Title: RPL37A (Large ribosomal subunit protein eL43) in Bos taurus

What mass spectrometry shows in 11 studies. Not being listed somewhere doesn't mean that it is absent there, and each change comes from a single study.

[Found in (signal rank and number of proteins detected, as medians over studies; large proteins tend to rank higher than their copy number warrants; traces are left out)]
myoblasts — no. 340 of 4800 (1 study)
granulosa cells — no. 610 of 4100 (1 study)
submandibular gland — no. 700 of 3100 (1 study)
anterior pituitary — no. 1300 of 3800 (1 study)
endometrial epithelial cells — no. 1100 of 1700 (1 study)
rumen epithelium — no. 1500 of 3000 (1 study)
MDBK cells — no. 1800 of 3100 (1 study)
MDBK cells (Bos taurus with Caprine alphaherpesvirus 1) — no. 1800 of 3100 (1 study)
kidney — no. 3600 of 5200 (1 study)

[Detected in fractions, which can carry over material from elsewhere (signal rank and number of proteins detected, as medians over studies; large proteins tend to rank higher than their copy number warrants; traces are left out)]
uterine fluid, extracellular vesicles — no. 220 of 1600 (2 studies)

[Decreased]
corpus luteum of German Fleckvieh dairy cows | estrous cycle day 8-12 vs day 5-7 | 1.8x (n=8)